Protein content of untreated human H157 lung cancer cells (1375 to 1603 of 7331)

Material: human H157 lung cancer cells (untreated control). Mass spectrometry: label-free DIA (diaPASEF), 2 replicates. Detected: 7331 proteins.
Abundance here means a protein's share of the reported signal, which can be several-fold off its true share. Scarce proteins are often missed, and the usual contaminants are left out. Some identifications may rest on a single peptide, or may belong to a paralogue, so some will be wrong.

| rank | symbol | protein name | amount (%) |
| --- | --- | --- | --- |
| 1375 | PFDN4 | Prefoldin subunit 4 | 0.014 |
| 1376 | PLOD3 | Multifunctional procollagen lysine hydroxylase and glycosyltransferase LH3 | 0.014 |
| 1377 | CERS2 | Ceramide synthase 2 | 0.014 |
| 1378 | NIFK | MKI67 FHA domain-interacting nucleolar phosphoprotein | 0.014 |
| 1379 | MRPS16 | Small ribosomal subunit protein bS16m | 0.014 |
| 1380 | CPOX | Oxygen-dependent coproporphyrinogen-III oxidase, mitochondrial | 0.014 |
| 1381 | ARPC1A | Actin-related protein 2/3 complex subunit 1A | 0.014 |
| 1382 | AKR1A1 | Aldo-keto reductase family 1 member A1 | 0.014 |
| 1383 | TIMM8A | Mitochondrial import inner membrane translocase subunit Tim8 A | 0.014 |
| 1384 | TOR1AIP1 | Torsin-1A-interacting protein 1 | 0.014 |
| 1385 | CRKL | Crk-like protein | 0.014 |
| 1386 | ARHGAP1 | Rho GTPase-activating protein 1 | 0.014 |
| 1387 | RER1 | Protein RER1 | 0.014 |
| 1388 | SEC22B | Vesicle-trafficking protein SEC22b | 0.014 |
| 1389 | TRAPPC3 | Trafficking protein particle complex subunit 3 | 0.014 |
| 1390 | DDX19B | ATP-dependent RNA helicase DDX19B | 0.014 |
| 1391 | NUP88 | Nuclear pore complex protein Nup88 | 0.014 |
| 1392 | KRTCAP2 | Dolichyl-diphosphooligosaccharide--protein glycosyltransferase subunit KCP2 | 0.014 |
| 1393 | DAP3 | Small ribosomal subunit protein mS29 | 0.014 |
| 1394 | RHOG | Rho-related GTP-binding protein RhoG | 0.014 |
| 1395 | USP10 | Ubiquitin carboxyl-terminal hydrolase 10 | 0.014 |
| 1396 | DNAJC7 | DnaJ homolog subfamily C member 7 | 0.014 |
| 1397 | ZC3HAV1 | Zinc finger CCCH-type antiviral protein 1 | 0.014 |
| 1398 | CD47 | Leukocyte surface antigen CD47 | 0.014 |
| 1399 | GSN | Gelsolin | 0.014 |
| 1400 | CAP2 | Adenylyl cyclase-associated protein 2 | 0.014 |
| 1401 | MT-ND4 | NADH-ubiquinone oxidoreductase chain 4 | 0.014 |
| 1402 | SNRPA1 | U2 small nuclear ribonucleoprotein A' | 0.014 |
| 1403 | CTBP1 | C-terminal-binding protein 1 | 0.014 |
| 1404 | ILKAP | Integrin-linked kinase-associated serine/threonine phosphatase 2C | 0.014 |
| 1405 | SEC23B | Protein transport protein Sec23B | 0.014 |
| 1406 | ENSA | Alpha-endosulfine | 0.014 |
| 1407 | CSK | Tyrosine-protein kinase CSK | 0.014 |
| 1408 | SAP18 | Histone deacetylase complex subunit SAP18 | 0.014 |
| 1409 | SUCLG1 | Succinate--CoA ligase [ADP/GDP-forming] subunit alpha, mitochondrial | 0.014 |
| 1410 | MCU | Calcium uniporter protein, mitochondrial | 0.013 |
| 1411 | EIF4E | Eukaryotic translation initiation factor 4E | 0.013 |
| 1412 | MRPL46 | Large ribosomal subunit protein mL46 | 0.013 |
| 1413 | FAM50A | Protein FAM50A | 0.013 |
| 1414 | PRPSAP2 | Phosphoribosyl pyrophosphate synthase-associated protein 2 | 0.013 |
| 1415 | SRSF11 | Serine/arginine-rich splicing factor 11 | 0.013 |
| 1416 | MYG1 | MYG1 exonuclease | 0.013 |
| 1417 | NDUFA3 | NADH dehydrogenase [ubiquinone] 1 alpha subcomplex subunit 3 | 0.013 |
| 1418 | NHP2 | H/ACA ribonucleoprotein complex subunit 2 | 0.013 |
| 1419 | EMC3 | ER membrane protein complex subunit 3 | 0.013 |
| 1420 | TNPO3 | Transportin-3 | 0.013 |
| 1421 | EIF2AK2 | Interferon-induced, double-stranded RNA-activated protein kinase | 0.013 |
| 1422 | GMPR2 | GMP reductase 2 | 0.013 |
| 1423 | RRP1 | Ribosomal RNA processing protein 1 homolog A | 0.013 |
| 1424 | NUCB2 | Nucleobindin-2 | 0.013 |
| 1425 | MIEN1 | Migration and invasion enhancer 1 | 0.013 |
| 1426 | BAG6 | Large proline-rich protein BAG6 | 0.013 |
| 1427 | PPIL1 | Peptidyl-prolyl cis-trans isomerase-like 1 | 0.013 |
| 1428 | FAM120A | Constitutive coactivator of PPAR-gamma-like protein 1 | 0.013 |
| 1429 | TES | Testin | 0.013 |
| 1430 | SF3B6 | Splicing factor 3B subunit 6 | 0.013 |
| 1431 | DDX23 | Probable ATP-dependent RNA helicase DDX23 | 0.013 |
| 1432 | TEX264 | Testis-expressed protein 264 | 0.013 |
| 1433 | ETHE1 | Persulfide dioxygenase ETHE1, mitochondrial | 0.013 |
| 1434 | NT5E | 5'-nucleotidase | 0.013 |
| 1435 | PTRHD1 | Putative peptidyl-tRNA hydrolase PTRHD1 | 0.013 |
| 1436 | UPF1 | Regulator of nonsense transcripts 1 | 0.013 |
| 1437 | AP3D1 | AP-3 complex subunit delta-1 | 0.013 |
| 1438 | GRB2 | Growth factor receptor-bound protein 2 | 0.013 |
| 1439 | SEPTIN10 | Septin-10 | 0.013 |
| 1440 | PDCD11 | Protein RRP5 homolog | 0.013 |
| 1441 | PMVK | Phosphomevalonate kinase | 0.013 |
| 1442 | POTEI | POTE ankyrin domain family member I | 0.013 |
| 1443 | MPZL1 | Myelin protein zero-like protein 1 | 0.013 |
| 1444 | HNRNPH2 | Heterogeneous nuclear ribonucleoprotein H2 | 0.013 |
| 1445 | COPE | Coatomer subunit epsilon | 0.013 |
| 1446 | FLOT2 | Flotillin-2 | 0.013 |
| 1447 | PPID | Peptidyl-prolyl cis-trans isomerase D | 0.013 |
| 1448 | APEH | Acylamino-acid-releasing enzyme | 0.013 |
| 1449 | MCM6 | DNA replication licensing factor MCM6 | 0.013 |
| 1450 | NENF | Neudesin | 0.013 |
| 1451 | POLR1C | DNA-directed RNA polymerases I and III subunit RPAC1 | 0.013 |
| 1452 | NDUFB8 | NADH dehydrogenase [ubiquinone] 1 beta subcomplex subunit 8, mitochondrial | 0.013 |
| 1453 | TUBB2A | Tubulin beta-2A chain | 0.013 |
| 1454 | MYH10 | Myosin-10 | 0.013 |
| 1455 | PABPN1 | Polyadenylate-binding protein 2 | 0.013 |
| 1456 | ATG3 | Ubiquitin-like-conjugating enzyme ATG3 | 0.013 |
| 1457 | PPP5C | Serine/threonine-protein phosphatase 5 | 0.013 |
| 1458 | MSH2 | DNA mismatch repair protein Msh2 | 0.013 |
| 1459 | PLAA | Phospholipase A-2-activating protein | 0.013 |
| 1460 | ARL6IP4 | ADP-ribosylation factor-like protein 6-interacting protein 4 | 0.013 |
| 1461 | GTF2I | General transcription factor II-I | 0.013 |
| 1462 | AP1M1 | AP-1 complex subunit mu-1 | 0.013 |
| 1463 | EIF2A | Eukaryotic translation initiation factor 2A | 0.013 |
| 1464 | TRIP13 | Pachytene checkpoint protein 2 homolog | 0.013 |
| 1465 | EMG1 | Ribosomal RNA small subunit methyltransferase NEP1 | 0.013 |
| 1466 | AKT1S1 | Proline-rich AKT1 substrate 1 | 0.013 |
| 1467 | HEXA | Beta-hexosaminidase subunit alpha | 0.013 |
| 1468 | NOP14 | Nucleolar protein 14 | 0.013 |
| 1469 | PPAT | Amidophosphoribosyltransferase | 0.013 |
| 1470 | CHP1 | Calcineurin B homologous protein 1 | 0.013 |
| 1471 | DRG2 | Developmentally-regulated GTP-binding protein 2 | 0.013 |
| 1472 | RCN2 | Reticulocalbin-2 | 0.013 |
| 1473 | MRPL50 | Large ribosomal subunit protein mL50 | 0.013 |
| 1474 | RNF213 | E3 ubiquitin-protein ligase RNF213 | 0.013 |
| 1475 | SMARCA5 | SWI/SNF-related matrix-associated actin-dependent regulator of chromatin subfamily A member 5 | 0.013 |
| 1476 | MRPL19 | Large ribosomal subunit protein bL19m | 0.013 |
| 1477 | NAA10 | N-alpha-acetyltransferase 10 | 0.013 |
| 1478 | TSPAN14 | Tetraspanin-14 | 0.013 |
| 1479 | CSNK2B | Casein kinase II subunit beta | 0.013 |
| 1480 | DHRS4 | Dehydrogenase/reductase SDR family member 4 | 0.013 |
| 1481 | ELOC | Elongin-C | 0.013 |
| 1482 | ABCF1 | ATP-binding cassette sub-family F member 1 | 0.013 |
| 1483 | SLC35B2 | Adenosine 3'-phospho 5'-phosphosulfate transporter 1 | 0.013 |
| 1484 | SUPT5H | Transcription elongation factor SPT5 | 0.013 |
| 1485 | MAP2K1 | Dual specificity mitogen-activated protein kinase kinase 1 | 0.013 |
| 1486 | ERLIN2 | Erlin-2 | 0.013 |
| 1487 | PPCS | Phosphopantothenate--cysteine ligase | 0.013 |
| 1488 | NOMO1 | BOS complex subunit NOMO1 | 0.013 |
| 1489 | MT-ATP6 | ATP synthase F(0) complex subunit a | 0.013 |
| 1490 | UFC1 | Ubiquitin-fold modifier-conjugating enzyme 1 | 0.013 |
| 1491 | TMED4 | Transmembrane emp24 domain-containing protein 4 | 0.013 |
| 1492 | ADK | Adenosine kinase | 0.013 |
| 1493 | S100A16 | Protein S100-A16 | 0.013 |
| 1494 | VMP1 | Vacuole membrane protein 1 | 0.013 |
| 1495 | TMX2 | Thioredoxin-related transmembrane protein 2 | 0.013 |
| 1496 | ALG2 | Alpha-1,3/1,6-mannosyltransferase ALG2 | 0.012 |
| 1497 | ABHD14B | Putative protein-lysine deacylase ABHD14B | 0.012 |
| 1498 | UBFD1 | Ubiquitin domain-containing protein UBFD1 | 0.012 |
| 1499 | ACIN1 | Apoptotic chromatin condensation inducer in the nucleus | 0.012 |
| 1500 | XPOT | Exportin-T | 0.012 |
| 1501 | RPL7L1 | Ribosomal protein uL30-like | 0.012 |
| 1502 | EPB41L1 | Band 4.1-like protein 1 | 0.012 |
| 1503 | NDUFA8 | NADH dehydrogenase [ubiquinone] 1 alpha subcomplex subunit 8 | 0.012 |
| 1504 | ATP6V1B2 | V-type proton ATPase subunit B, brain isoform | 0.012 |
| 1505 | SRRT | Serrate RNA effector molecule homolog | 0.012 |
| 1506 | PELP1 | Proline-, glutamic acid- and leucine-rich protein 1 | 0.012 |
| 1507 | FAM3C | Protein FAM3C | 0.012 |
| 1508 | MID1 | E3 ubiquitin-protein ligase Midline-1 | 0.012 |
| 1509 | PDLIM7 | PDZ and LIM domain protein 7 | 0.012 |
| 1510 | MMAB | Corrinoid adenosyltransferase MMAB | 0.012 |
| 1511 | CISD2 | CDGSH iron-sulfur domain-containing protein 2 | 0.012 |
| 1512 | CHMP4B | Charged multivesicular body protein 4b | 0.012 |
| 1513 | GNE | Bifunctional UDP-N-acetylglucosamine 2-epimerase/N-acetylmannosamine kinase | 0.012 |
| 1514 | MAGED2 | Melanoma-associated antigen D2 | 0.012 |
| 1515 | TUBA1A | Tubulin alpha-1A chain | 0.012 |
| 1516 | TMX3 | Protein disulfide-isomerase TMX3 | 0.012 |
| 1517 | PSENEN | Gamma-secretase subunit PEN-2 | 0.012 |
| 1518 | ABHD10 | Palmitoyl-protein thioesterase ABHD10, mitochondrial | 0.012 |
| 1519 | ADAR | Double-stranded RNA-specific adenosine deaminase | 0.012 |
| 1520 | MCM2 | DNA replication licensing factor MCM2 | 0.012 |
| 1521 | BCLAF1 | Bcl-2-associated transcription factor 1 | 0.012 |
| 1522 | NDUFB10 | NADH dehydrogenase [ubiquinone] 1 beta subcomplex subunit 10 | 0.012 |
| 1523 | NIPSNAP2 | Protein NipSnap homolog 2 | 0.012 |
| 1524 | TRIM47 | E3 ubiquitin-protein ligase TRIM47 | 0.012 |
| 1525 | IPO9 | Importin-9 | 0.012 |
| 1526 | ATL3 | Atlastin-3 | 0.012 |
| 1527 | TPR | Nucleoprotein TPR | 0.012 |
| 1528 | TSPO | Translocator protein | 0.012 |
| 1529 | RNPS1 | RNA-binding protein with serine-rich domain 1 | 0.012 |
| 1530 | GABARAPL2 | Gamma-aminobutyric acid receptor-associated protein-like 2 | 0.012 |
| 1531 | GPS1 | COP9 signalosome complex subunit 1 | 0.012 |
| 1532 | RRP9 | U3 small nucleolar RNA-interacting protein 2 | 0.012 |
| 1533 | CSDE1 | Cold shock domain-containing protein E1 | 0.012 |
| 1534 | HIBADH | 3-hydroxyisobutyrate dehydrogenase, mitochondrial | 0.012 |
| 1535 | CTBP2 | C-terminal-binding protein 2 | 0.012 |
| 1536 | POLA1 | DNA polymerase alpha catalytic subunit | 0.012 |
| 1537 | COPS2 | COP9 signalosome complex subunit 2 | 0.012 |
| 1538 | SLC7A1 | High affinity cationic amino acid transporter 1 | 0.012 |
| 1539 | HMGCS1 | Hydroxymethylglutaryl-CoA synthase, cytoplasmic | 0.012 |
| 1540 | LSM8 | U6 snRNA-associated Sm-like protein LSm8 | 0.012 |
| 1541 | PRKACB | cAMP-dependent protein kinase catalytic subunit beta | 0.012 |
| 1542 | DERL1 | Derlin-1 | 0.012 |
| 1543 | TFAM | Transcription factor A, mitochondrial | 0.012 |
| 1544 | ATP6V1H | V-type proton ATPase subunit H | 0.012 |
| 1545 | LDAH | Lipid droplet-associated hydrolase | 0.012 |
| 1546 | MRRF | Ribosome-recycling factor, mitochondrial | 0.012 |
| 1547 | RO60 | RNA-binding protein RO60 | 0.012 |
| 1548 | ABR | Active breakpoint cluster region-related protein | 0.012 |
| 1549 | SLC16A3 | Monocarboxylate transporter 4 | 0.012 |
| 1550 | THEM6 | Protein THEM6 | 0.012 |
| 1551 | MRM3 | rRNA methyltransferase 3, mitochondrial | 0.012 |
| 1552 | PLS1 | Plastin-1 | 0.012 |
| 1553 | FKBP11 | Peptidyl-prolyl cis-trans isomerase FKBP11 | 0.012 |
| 1554 | PRKAR1A | cAMP-dependent protein kinase type I-alpha regulatory subunit | 0.012 |
| 1555 | DCTD | Deoxycytidylate deaminase | 0.012 |
| 1556 | PYM1 | Partner of Y14 and mago | 0.012 |
| 1557 | ATP6AP1 | V-type proton ATPase subunit S1 | 0.012 |
| 1558 | GIPC1 | PDZ domain-containing protein GIPC1 | 0.012 |
| 1559 | SORD | Sorbitol dehydrogenase | 0.012 |
| 1560 | PRPF40A | Pre-mRNA-processing factor 40 homolog A | 0.012 |
| 1561 | BCL2L1 | Bcl-2-like protein 1 | 0.012 |
| 1562 | EXOSC9 | Exosome complex component RRP45 | 0.012 |
| 1563 | LUC7L3 | Luc7-like protein 3 | 0.012 |
| 1564 | MTPN | Myotrophin | 0.012 |
| 1565 | ITM2B | Integral membrane protein 2B | 0.012 |
| 1566 | BET1 | BET1 homolog | 0.012 |
| 1567 | RAB4A | Ras-related protein Rab-4A | 0.012 |
| 1568 | NUP214 | Nuclear pore complex protein Nup214 | 0.012 |
| 1569 | MOB4 | MOB-like protein phocein | 0.012 |
| 1570 | FDFT1 | Squalene synthase | 0.012 |
| 1571 | CAVIN2 | Caveolae-associated protein 2 | 0.012 |
| 1572 | MRPL45 | Large ribosomal subunit protein mL45 | 0.012 |
| 1573 | MRPL21 | Large ribosomal subunit protein bL21m | 0.012 |
| 1574 | GOLPH3 | Golgi phosphoprotein 3 | 0.012 |
| 1575 | RETREG3 | Reticulophagy regulator 3 | 0.012 |
| 1576 | NDUFS7 | NADH dehydrogenase [ubiquinone] iron-sulfur protein 7, mitochondrial | 0.012 |
| 1577 | UBA6 | Ubiquitin-like modifier-activating enzyme 6 | 0.012 |
| 1578 | RPE | Ribulose-phosphate 3-epimerase | 0.012 |
| 1579 | MTX2 | Metaxin-2 | 0.012 |
| 1580 | PRPS1 | Ribose-phosphate pyrophosphokinase 1 | 0.012 |
| 1581 | EBNA1BP2 | Probable rRNA-processing protein EBP2 | 0.012 |
| 1582 | NOC2L | Nucleolar complex protein 2 homolog | 0.012 |
| 1583 | FTSJ3 | pre-rRNA 2'-O-ribose RNA methyltransferase FTSJ3 | 0.012 |
| 1584 | COX20 | Cytochrome c oxidase assembly protein COX20, mitochondrial | 0.012 |
| 1585 | SART3 | Spliceosome associated factor 3, U4/U6 recycling protein | 0.012 |
| 1586 | ATOX1 | Copper transport protein ATOX1 | 0.012 |
| 1587 | NIT1 | Deaminated glutathione amidase | 0.012 |
| 1588 | RPRD1B | Regulation of nuclear pre-mRNA domain-containing protein 1B | 0.012 |
| 1589 | MRPL17 | Large ribosomal subunit protein bL17m | 0.012 |
| 1590 | CHMP3 | Charged multivesicular body protein 3 | 0.012 |
| 1591 | STAU1 | Double-stranded RNA-binding protein Staufen homolog 1 | 0.012 |
| 1592 | YIPF5 | Protein YIPF5 | 0.012 |
| 1593 | AP3B1 | AP-3 complex subunit beta-1 | 0.012 |
| 1594 | CYC1 | Cytochrome c1, heme protein, mitochondrial | 0.012 |
| 1595 | MIX23 | Protein MIX23 | 0.012 |
| 1596 | TEX10 | Testis-expressed protein 10 | 0.012 |
| 1597 | TOP2B | DNA topoisomerase 2-beta | 0.012 |
| 1598 | BAZ1B | Tyrosine-protein kinase BAZ1B | 0.012 |
| 1599 | MRPL24 | Large ribosomal subunit protein uL24m | 0.012 |
| 1600 | VBP1 | Prefoldin subunit 3 | 0.012 |
| 1601 | PRRC1 | Protein PRRC1 | 0.012 |
| 1602 | POLDIP2 | Polymerase delta-interacting protein 2 | 0.011 |
| 1603 | CALD1 | Caldesmon | 0.011 |